Saccharomyces cerevisiae ALA1 Alanine--tRNA ligase, mitochondrial

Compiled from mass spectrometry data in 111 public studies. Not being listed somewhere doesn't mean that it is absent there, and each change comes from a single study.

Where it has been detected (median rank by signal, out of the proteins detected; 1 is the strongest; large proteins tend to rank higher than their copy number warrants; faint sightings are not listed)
* meiotic cells; #170 of 2600 (1 study)
* cultured cells; #180 of 2800 (99 studies, middle half 110 to 260)
* colonies; #250 of 2500 (1 study)

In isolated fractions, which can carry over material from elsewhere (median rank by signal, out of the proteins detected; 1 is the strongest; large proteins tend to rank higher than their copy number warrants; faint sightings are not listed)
* cultured cells, soluble fraction; #140 of 2200 (4 studies, 95 to 200)
* cultured cells, chromatin; #200 of 4300 (2 studies, 200 to 210)
* cultured cells, vacuoles; #110 of 1200 (2 studies, 98 to 120)
* cultured cells, cytosol; #190 of 2600 (1 study)
* cultured cells, insoluble fraction; #220 of 3000 (2 studies)
* cultured cells, nucleus; #290 of 3400 (2 studies, 230 to 360)
* cultured cells, polysome fraction F2 (disomes); #190 of 920 (1 study)
* cultured cells, ribosomes; #280 of 1900 (1 study)
* cultured cells, monosome fraction F1; #200 of 1000 (1 study)
* cultured cells, polysome fraction F4; #180 of 810 (1 study)
* cultured cells, heavy polysome fraction F5; #170 of 680 (1 study)
* cultured cells, polysome fraction F3; #200 of 840 (1 study)
* cultured cells, 3,000 g pellet; #560 of 3900 (1 study)
* cultured cells, 24,000 g pellet; #550 of 3400 (1 study)
* cultured cells, 12,000 g pellet; #580 of 3600 (1 study)
* cultured cells, 1,000 g pellet; #610 of 3900 (1 study)
* cultured cells, 6,000 g pellet; #720 of 4000 (1 study)
* cultured cells, mitochondria; #840 of 4100 (1 study)

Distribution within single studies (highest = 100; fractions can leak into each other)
* fractions of cultured cells: whole 100, crude membranes 14, carbonate-washed membranes 7, ER membranes, Rtn1 immunoisolation 6
* fractions of cultured cells: 100 kDa filter retentate 100, 50 kDa filter retentate 58, 30 kDa filter retentate 30
* fractions of cultured cells: cytosol 100, 3,000 g pellet 30, 1,000 g pellet 25, 6,000 g pellet 19, down to 78,000 g pellet 5

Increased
* Saccharomyces cerevisiae chemostat cultures at dilution rate 0.2 per hour | nitrogen limitation (C/N 30) vs carbon limitation | 1.4x (n=2)
* Saccharomyces cerevisiae chemostat cultures at dilution rate 0.2 per hour | nitrogen limitation (C/N 50) vs carbon limitation | 1.6x (n=2)
* Saccharomyces cerevisiae chemostat cultures at dilution rate 0.2 per hour | nitrogen limitation (C/N 115) vs carbon limitation | 1.7x (n=2)
* chromatin fraction of alpha-factor G1-arrested Saccharomyces cerevisiae cells | Zeocin vs untreated, in wild-type cells | 1.4x (n=3)
* Saccharomyces cerevisiae cells | Hsf1 depletion with Msn2/Msn4 deletion vs wild type, at 37 °C for 60 min | 1.5x (n=3)
* Saccharomyces cerevisiae anchor-away strain cells | 42 °C for 30 min vs 25 °C, Hsf1-depleted Msn2/4-deleted cells | 1.6x (n=3)
* sucrose gradient fractions of formaldehyde-crosslinked cytoplasmic extracts from Saccharomyces cerevisiae BY4741 cells | 0.45 mM H2O2 (15 min) vs untreated, monosome fraction | 1.8x (n=4)

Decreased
* wild-type Saccharomyces cerevisiae cells grown in SCD medium | tunicamycin (4 h) vs untreated | 1.5x (n=4)
* Saccharomyces cerevisiae cells | 37 °C for 60 min vs 25 °C, wild type | 1.9x (n=3)
* Saccharomyces cerevisiae BY4741 cells grown in YPD | 41°C for 4 h vs 25°C, in wild-type | 1.8x (n=3)
* Saccharomyces cerevisiae cells | ethanol vs glucose as carbon source, wild type | 1.5x (n=4)

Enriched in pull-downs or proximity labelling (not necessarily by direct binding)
* anti-GFP pull-downs from rapamycin-treated Saccharomyces cerevisiae cells | eGFP-Atg8 pull-down (wild-type Ede1) vs untagged control | 2.9x (n=4)
* anti-GFP pull-downs from rapamycin-treated Saccharomyces cerevisiae cells | eGFP-Atg8 pull-down (Ede1 AIM mutant) vs untagged control | 3.7x (n=4)

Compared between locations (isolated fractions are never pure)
* high-speed sedimentation fractions of cross-linked lysate of Saccharomyces cerevisiae cells expressing Myc-tagged Tpk3 | pellet vs supernatant fraction, unstressed | 17x lower (n=3)
* Saccharomyces cerevisiae cells expressing Elo3 bait grown in SCD complete medium | Elo3-isolated ER membranes vs whole cell lysate | 10x lower (n=3)
* Saccharomyces cerevisiae cells expressing Rtn1 bait grown in SCD complete medium | Rtn1-isolated ER membranes vs whole cell lysate | 10x lower (n=3)